## Proteome of Helicobacter pylori ATCC 43504 treated with luteolin versus DMSO vehicle

Luteolin is a plant flavone that the study identifies as a competitive inhibitor of the nickel-dependent urease of Helicobacter pylori. H. pylori uses this enzyme to make ammonia and survive gastric acid. Broth cultures of strain ATCC 43504 were exposed for 24 h to luteolin at half its minimum inhibitory concentration (32 µg/mL) or to DMSO alone, and whole-cell proteins were compared by label-free data-independent acquisition.

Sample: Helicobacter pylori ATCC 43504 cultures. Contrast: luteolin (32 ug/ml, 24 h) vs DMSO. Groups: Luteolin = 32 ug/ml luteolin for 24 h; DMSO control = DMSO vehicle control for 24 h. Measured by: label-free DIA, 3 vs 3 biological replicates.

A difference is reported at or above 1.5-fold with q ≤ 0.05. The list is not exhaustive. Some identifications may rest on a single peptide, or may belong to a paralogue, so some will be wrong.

Of 2679 proteins tested, 65 were higher and 118 lower in “Luteolin” than in “DMSO control”.

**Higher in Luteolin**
trxA_1 – Thioredoxin [17-fold, 3/3 agree, q=0.005]
C2840_01575 – Polyisoprenoid-binding protein [5-fold, 3/3 agree, q=0.0003]
HPATCC43504_01152 – Zinc ribbon domain protein [4.2-fold, 3/3 agree, q=0.002]
AA973_07275 – Ubiquinol-cytochrome c chaperone domain-containing protein [4.1-fold, 3/3 agree, q=0.006]
OUM_0640 – Aminotransferase class-V family protein [3.6-fold, 3/3 agree, q=0.008]
HPSA20_0605 – Pyruvate flavodoxin/ferredoxin oxidoreductase, thiamine diP-bdg family protein [3.6-fold, 3/3 agree, q=0.009]
EC574_00265 – DNA starvation/stationary phase protection protein [3.5-fold, 3/3 agree, q=7e-05]
AA977_04485 – Uncharacterized protein [3.3-fold, 3/3 agree, q=0.002]
ECB91_05880 – Uncharacterized protein [3.1-fold, 3/3 agree, q=0.003]
HMPREF1401_00168 – Purine nucleoside phosphorylase [2.9-fold, 3/3 agree, q=0.005]
rplX – Large ribosomal subunit protein uL24 [2.9-fold, 3/3 agree, q=0.02]
N203_03855 – CopG family transcriptional regulator [2.7-fold, 3/3 agree, q=0.0002]
ECC12_06865 – NAD(P)/FAD-dependent oxidoreductase [2.6-fold, 3/3 agree, q=0.05]
EPC72_01105 – NUDIX hydrolase [2.5-fold, 3/3 agree, q=0.02]
pnp – Polyribonucleotide nucleotidyltransferase [2.5-fold, 3/3 agree, q=0.04]
OUM_1468 – Glyceraldehyde-3-phosphate dehydrogenase, type I [2.5-fold, 3/3 agree, q=0.02]
BB436_01430 – Uncharacterized protein [2.5-fold, 3/3 agree, q=0.01]
BIZ48_02315 – Lipoprotein [2.3-fold, 3/3 agree, q=0.0005]
csd – Cysteine desulfurase [2.3-fold, 3/3 agree, q=0.04]
L931_09145 – urease [2.1-fold, 3/3 agree, q=0.04]
petA – Ubiquinol-cytochrome c reductase, iron-sulfur subunit [2.1-fold, 3/3 agree, q=0.001]
yccM – Electron transport protein YccM [2.1-fold, 3/3 agree, q=0.003]
HPNQ4044_1036 – Periplasmic protein [2.1-fold, 2/2 agree, q=0.02]
F7220_02820 – Uncharacterized protein [2.1-fold, 3/3 agree, q=0.04]
thrS – Threonine--tRNA ligase [2.1-fold, 3/3 agree, q=0.03]
fdx – 4Fe-4S dicluster domain-containing protein [2.1-fold, 3/3 agree, q=0.03]
kbaY – Tagatose-bisphosphate aldolase [2-fold, 3/3 agree, q=0.0002]
tlpC – Methyl-accepting chemotaxis protein [2-fold, 3/3 agree, q=0.003]
BB424_00700 – RDD family protein [2-fold, 2/2 agree, q=0.009]
ribH – 6,7-dimethyl-8-ribityllumazine synthase [1.9-fold, 3/3 agree, q=0.01]
HPG27_992 – NifS-like protein [1.9-fold, 3/3 agree, q=0.02]
BCM300_01430 – ATP F0F1 synthase subunit B [1.9-fold, 3/3 agree, q=0.002]
L933_04225 – Hydrogenase assembly protein HupF [1.9-fold, 3/3 agree, q=0.04]
C2R76_03270 – ATP-binding protein [1.9-fold, 3/3 agree, q=0.003]
metK – S-adenosylmethionine synthase [1.8-fold, 3/3 agree, q=0.0008]
porD – Pyruvate ferrodoxin oxidoreductase [1.8-fold, 3/3 agree, q=0.002]
rplC – Large ribosomal subunit protein uL3 [1.8-fold, 3/3 agree, q=0.03]
CV728_01445 – Aldo/keto reductase [1.8-fold, 3/3 agree, q=0.002]
EC527_06640 – Uncharacterized protein [1.8-fold, 3/3 agree, q=0.03]
cheW – Chemotaxis protein CheW [1.8-fold, 3/3 agree, q=0.002]
cag23 – Cag pathogenicity island protein 23 [1.8-fold, 3/3 agree, q=0.05]
groES – Co-chaperonin GroES [1.7-fold, 3/3 agree, q=0.0006]
rpsU – Small ribosomal subunit protein bS21 [1.7-fold, 3/3 agree, q=0.003]
C2R55_05790 – 3-deoxy-D-manno-octulosonate 8-phosphate phosphatase KdsC [1.7-fold, 3/3 agree, q=0.03]
mrr – Type IV restriction-modification enzyme [1.7-fold, 3/3 agree, q=0.03]
hcpD_1 – Beta-lactamase [1.7-fold, 3/3 agree, q=0.02]
F7207_01065 – DNA starvation/stationary phase protection protein [1.7-fold, 3/3 agree, q=0.0002]
BB413_00740 – X-Pro aminopeptidase [1.6-fold, 3/3 agree, q=0.0003]
HPATCC43504_00619 – Helicobacter outer membrane protein [1.6-fold, 3/3 agree, q=0.03]
OUM_0451 – Hemolysin TlyA family protein [1.6-fold, 3/3 agree, q=0.004]
HPATCC43504_00315 – DUF874 family protein [1.6-fold, 3/3 agree, q=0.02]
atpF – ATP synthase subunit b [1.6-fold, 3/3 agree, q=0.04]
L934_07125 – Large ribosomal subunit protein uL4 [1.6-fold, 3/3 agree, q=0.04]
B0X58_00815 – Cystathionine gamma-synthase [1.6-fold, 3/3 agree, q=0.003]
HPSH169_07390 – Outer membrane protein HopK [1.6-fold, 3/3 agree, q=0.008]
cag2 – Cag pathogenicity island protein Epsilon [1.6-fold, 3/3 agree, q=0.02]
N199_04415 – 2-oxoglutarate ferredoxin oxidoreductase subunit beta [1.6-fold, 3/3 agree, q=0.004]
accD – Acetyl-coenzyme A carboxylase carboxyl transferase subunit beta [1.6-fold, 3/3 agree, q=0.02]
hcpA_1 – Beta-lactamase [1.6-fold, 3/3 agree, q=0.02]
lutA – (Fe-S)-binding protein [1.6-fold, 3/3 agree, q=0.0004]
amiF – Formamidase [1.6-fold, 3/3 agree, q=0.0003]
ATCC43526_ICEHptfs3_10 – N-terminal domain-containing protein [1.5-fold, 3/3 agree, q=0.02]
BW246_08490 – Peroxidase [1.5-fold, 3/3 agree, q=0.04]
surE – 5'-nucleotidase [1.5-fold, 3/3 agree, q=0.008]
B0X40_03800 – Zinc/iron-chelating domain-containing protein [1.5-fold, 3/3 agree, q=0.005]

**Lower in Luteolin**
B0X40_01755 – Peroxidase [8.1-fold, 3/3 agree, q=0.0002]
EC518_14020 – DNA-directed RNA polymerase subunit [7.8-fold, 2/2 agree, q=0.003]
L933_07880 – Branched-chain amino acid aminotransferase [7.7-fold, 3/3 agree, q=0.03]
L930_00750 – Tr-type G domain-containing protein [3.7-fold, 2/2 agree, q=0.007]
B0X54_07025 – Uncharacterized protein [3.4-fold, 3/3 agree, q=0.001]
AA973_01300 – Chaperone protein ClpB [3.4-fold, 3/3 agree, q=0.0003]
AA973_01165 – Cytochrome C oxidase subunit III [3.2-fold, 3/3 agree, q=0.002]
HPHPA9_1626 – Uncharacterized protein [2.9-fold, 3/3 agree, q=0.001]
flgD – Basal-body rod modification protein FlgD [2.9-fold, 3/3 agree, q=0.0002]
HPHPP1_0781 – Type IV secretion/conjugal transfer ATPase, VirB4 family protein [2.8-fold, 3/3 agree, q=0.02]
HPATCC43504_00966 – Uncharacterized protein [2.8-fold, 3/3 agree, q=0.01]
EC574_07935 – Catalase-related peroxidase [2.8-fold, 3/3 agree, q=0.002]
B0X69_05175 – Flagellar basal body rod protein FlgB [2.7-fold, 3/3 agree, q=0.003]
HPATCC43504_00949 – Peptidase family M23 [2.6-fold, 3/3 agree, q=0.003]
EDC85_01530 – Acetone carboxylase subunit alpha [2.6-fold, 3/3 agree, q=0.0004]
EC518_11640 – Chemotaxis protein [2.5-fold, 2/2 agree, q=0.03]
mrp – Iron-sulfur cluster carrier protein [2.4-fold, 3/3 agree, q=0.03]
dapD – 2,3,4,5-tetrahydropyridine-2-carboxylate N-succinyltransferase [2.4-fold, 3/3 agree, q=0.01]
acxC – Acetone carboxylase gamma subunit [2.4-fold, 3/3 agree, q=0.0001]
flgG – Flagellar basal-body rod protein FlgG [2.3-fold, 3/3 agree, q=0.0002]
B0X52_01990 – Peptidase M23 [2.3-fold, 3/3 agree, q=0.002]
BIZ48_01925 – CopD family copper resistance protein [2.3-fold, 3/3 agree, q=0.0002]
BZK18_05090 – Uncharacterized protein [2.3-fold, 3/3 agree, q=0.0001]
fabB – 3-oxoacyl-[acyl-carrier-protein] synthase 2 [2.3-fold, 3/3 agree, q=0.01]
AA977_00155 – DUF1523 family protein [2.3-fold, 2/2 agree, q=0.01]
ECC12_04605 – Phosphomannomutase/phosphoglucomutase [2.3-fold, 3/3 agree, q=0.001]
HPATCC43504_01121 – Farnesyl diphosphate synthase [2.3-fold, 3/3 agree, q=0.0003]
P741_003975 – Acetone carboxylase subunit alpha [2.3-fold, 3/3 agree, q=0.0001]
dnaK – Chaperone protein DnaK [2.3-fold, 3/3 agree, q=0.0003]
OUK_1169 – R4 protein [2.3-fold, 2/2 agree, q=0.04]
EGV97_09800 – Carbonic anhydrase [2.2-fold, 3/3 agree, q=0.005]
cadA – Cadmium-translocating P-type ATPase [2.2-fold, 3/3 agree, q=0.02]
HPNQ4053_1703 – Uncharacterized protein [2.2-fold, 3/3 agree, q=0.02]
plsX – Phosphate acyltransferase [2.2-fold, 3/3 agree, q=0.008]
BB425_06580 – AI-2E family transporter [2.1-fold, 2/2 agree, q=0.04]
HPSH169_04560 – Outer membrane protein BabA [2.1-fold, 2/2 agree, q=0.02]
HPSJM_03020 – Tumor necrosis factor alpha-inducing protein [2.1-fold, 3/3 agree, q=0.002]
HPPC18_01105 – Nitrogen fixation protein NifU [2.1-fold, 3/3 agree, q=0.02]
N199_04200 – Ferritin [2.1-fold, 3/3 agree, q=0.008]
N407_03835 – NodB homology domain-containing protein [2.1-fold, 3/3 agree, q=0.01]
HPNQ4200_0968 – Acyl coenzyme A thioesterase [2.1-fold, 3/3 agree, q=0.03]
BW246_09220 – SabA N-terminal extracellular adhesion domain-containing protein [2.1-fold, 3/3 agree, q=0.008]
OUC_0556 – Outer membrane family protein [2.1-fold, 3/3 agree, q=0.0009]
waaA – 3-deoxy-D-manno-octulosonic acid transferase [2.1-fold, 3/3 agree, q=0.02]
BIZ48_07605 – Oligoendopeptidase F [2-fold, 3/3 agree, q=0.002]
L931_00020 – Chemotaxis protein [2-fold, 3/3 agree, q=0.03]
BZK19_06610 – Lysine transporter [2-fold, 3/3 agree, q=0.005]
N402_08100 – Outer membrane protein [2-fold, 3/3 agree, q=0.005]
EC545_06950 – HD family hydrolase [2-fold, 3/3 agree, q=0.01]
tlpB – Methyl-accepting chemotaxis protein TlpB [2-fold, 3/3 agree, q=0.0004]
EPC71_00185 – Flagellar hook protein FlgE [2-fold, 3/3 agree, q=0.0003]
rlpA – Probable endolytic peptidoglycan transglycosylase RlpA [2-fold, 3/3 agree, q=0.01]
EC527_05440 – NADH-quinone oxidoreductase subunit L [2-fold, 3/3 agree, q=0.04]
rplL – Large ribosomal subunit protein bL12 [2-fold, 3/3 agree, q=0.007]
AA977_01705 – Membrane protein [2-fold, 2/2 agree, q=0.008]
AA977_05165 – ATP synthase F0 subunit 8 [1.9-fold, 3/3 agree, q=0.03]
HPATCC43504_00706 – Type IV secretion system chaperone CagF [1.9-fold, 3/3 agree, q=0.0001]
AA973_04025 – Vacuolating cytotoxin autotransporter [1.9-fold, 3/3 agree, q=0.001]
HPATCC43504_01602 – Toxin-antitoxin system antitoxin component [1.9-fold, 3/3 agree, q=0.002]
EC518_11395 – Isoleucine--tRNA ligase [1.9-fold, 3/3 agree, q=0.002]
HPPC_07990 – Lipoprotein [1.9-fold, 3/3 agree, q=0.006]
flgS – Sensor histidine kinase FlgS [1.9-fold, 3/3 agree, q=0.001]
EPC73_02965 – Thiamine pyrophosphokinase [1.8-fold, 3/3 agree, q=0.005]
HPATCC43504_00871 – Uncharacterized protein [1.8-fold, 3/3 agree, q=0.002]
flgH – Flagellar L-ring protein [1.8-fold, 3/3 agree, q=0.001]
N409_08310 – DNA polymerase III subunit alpha [1.8-fold, 3/3 agree, q=0.002]
vacA – Vacuolating cytotoxin autotransporter [1.8-fold, 3/3 agree, q=0.001]
EPC84_03695 – ATP-binding protein [1.8-fold, 3/3 agree, q=0.0003]
HPATCC43504_01427 – R4 protein [1.8-fold, 3/3 agree, q=0.0003]
HPATCC43504_01084 – R4 protein [1.8-fold, 3/3 agree, q=0.007]
ECC23_06845 – Lipoprotein [1.8-fold, 3/3 agree, q=0.003]
HPATCC43504_00351 – AMIN domain-containing protein [1.8-fold, 3/3 agree, q=0.003]
hp1117 – beta-lactamase [1.8-fold, 3/3 agree, q=0.0002]
jhp_0822 – Probable iron chelatin transport system permease protein jhp_0822 [1.8-fold, 3/3 agree, q=0.01]
HPSA50_1310 – Beta-ketoacyl synthase, N-terminal domain protein [1.8-fold, 3/3 agree, q=0.02]
EC518_16415 – Outer membrane beta-barrel protein [1.8-fold, 3/3 agree, q=0.001]
fabF – 3-oxoacyl-[acyl-carrier-protein] synthase 2 [1.7-fold, 3/3 agree, q=0.0003]
HPPC_01145 – Outer membrane protein HopN [1.7-fold, 3/3 agree, q=0.04]
AA973_03095 – Competence protein ComGF [1.7-fold, 3/3 agree, q=0.0003]
hopL – Outer membrane protein HopL [1.7-fold, 3/3 agree, q=0.03]
gltS – Sodium/glutamate symporter [1.7-fold, 3/3 agree, q=0.005]
comM – Competence protein ComM [1.7-fold, 3/3 agree, q=0.001]
vacA_1 – Vacuolating cytotoxin autotransporter [1.7-fold, 3/3 agree, q=0.002]
BGL75_05605 – Aldo/keto reductase [1.7-fold, 3/3 agree, q=0.0005]
HPATCC43504_00861 – UPF0763 protein HPATCC43504_00861 [1.7-fold, 3/3 agree, q=0.003]
EPC72_06660 – Class II aldolase/adducin N-terminal domain-containing protein [1.7-fold, 3/3 agree, q=0.0009]
rplV – 50S ribosomal protein L22 [1.7-fold, 3/3 agree, q=0.0003]
AA973_04940 – 2-ketoisovalerate ferredoxin oxidoreductase [1.7-fold, 3/3 agree, q=0.01]
EC543_06045 – Outer membrane protein [1.7-fold, 3/3 agree, q=0.0002]
DD751_03835 – Uncharacterized protein [1.7-fold, 3/3 agree, q=0.001]
EC545_02760 – Uncharacterized protein [1.7-fold, 3/3 agree, q=0.04]
HPATCC43504_00309 – Class II aldolase/adducin N-terminal domain-containing protein [1.6-fold, 3/3 agree, q=0.0006]
HPATCC43504_01044 – site-specific DNA-methyltransferase (adenine-specific) [1.6-fold, 3/3 agree, q=0.0008]
HPATCC43504_00367 – Peptidase [1.6-fold, 3/3 agree, q=0.007]
L933_06270 – Malate:quinone oxidoreductase [1.6-fold, 3/3 agree, q=0.03]
fmt – Methionyl-tRNA formyltransferase [1.6-fold, 3/3 agree, q=0.02]
HPATCC43504_00460 – Uncharacterized protein [1.6-fold, 3/3 agree, q=0.005]
ECC12_08085 – HD family hydrolase [1.6-fold, 3/3 agree, q=0.007]
RGC63_08555 – Type I glyceraldehyde-3-phosphate dehydrogenase [1.6-fold, 3/3 agree, q=0.02]
BW246_08460 – Cag pathogenicity island protein E [1.6-fold, 3/3 agree, q=0.009]
C2R76_02125 – Acyl-CoA thioesterase [1.6-fold, 3/3 agree, q=0.001]
hrcA – Heat-inducible transcription repressor HrcA [1.6-fold, 3/3 agree, q=0.006]
HMPREF1399_00529 – Outer membrane protein [1.6-fold, 3/3 agree, q=0.002]
B0X28_04960 – NCS2 family permease [1.6-fold, 3/3 agree, q=0.002]
fliE – Flagellar hook-basal body complex protein FliE [1.6-fold, 3/3 agree, q=0.003]
L933_02735 – urease [1.6-fold, 3/3 agree, q=0.0003]
HK440_00605 – Outer membrane protein [1.5-fold, 3/3 agree, q=0.006]
HPP12_0890 – R4 protein [1.5-fold, 3/3 agree, q=0.002]
EC518_05950 – Site-2 protease family protein [1.5-fold, 3/3 agree, q=0.002]
BB432_03510 – Chlorohydrolase [1.5-fold, 3/3 agree, q=0.008]
B0X66_01580 – RDD family protein [1.5-fold, 3/3 agree, q=0.04]
lolA – Outer-membrane lipoprotein carrier protein [1.5-fold, 3/3 agree, q=0.001]
dcuA – C4-dicarboxylate transporter DcuA [1.5-fold, 3/3 agree, q=0.006]
B0X29_02420 – NADH-quinone oxidoreductase subunit L [1.5-fold, 3/3 agree, q=0.001]
B0X29_05675 – Flavodoxin [1.5-fold, 3/3 agree, q=0.04]
BB399_00935 – Outer membrane protein [1.5-fold, 3/3 agree, q=0.01]
cag17 – Cag pathogenicity island protein 17 [1.5-fold, 3/3 agree, q=0.001]
dnaE – DNA-directed DNA polymerase [1.5-fold, 3/3 agree, q=0.002]

Several flagellar basal-body rod proteins are lower after luteolin, including FlgD, FlgB and FlgG, as are acetone carboxylase subunits and a catalase-related peroxidase. A beta-lactamase-family Hcp protein, ribosomal protein bL33 and a thioredoxin rise most. Because the dose is sub-inhibitory but still slows growth, some of these shifts may reflect general growth and stress responses rather than urease inhibition alone.